Cricetulus griseus I79_017000 (Liprin-beta-1)

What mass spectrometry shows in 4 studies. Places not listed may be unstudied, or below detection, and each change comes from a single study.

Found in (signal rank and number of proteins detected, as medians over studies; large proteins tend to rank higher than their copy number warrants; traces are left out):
CHO-K1 cells; no. 1300 of 4400 (3 studies, 740 to 1600)
CHO-K1GS cells; no. 1700 of 4700 (1 study)

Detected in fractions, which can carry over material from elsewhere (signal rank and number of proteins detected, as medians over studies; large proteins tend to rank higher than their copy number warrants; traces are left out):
CHO cells, subcellular fractions pooled; no. 1300 of 4600 (1 study)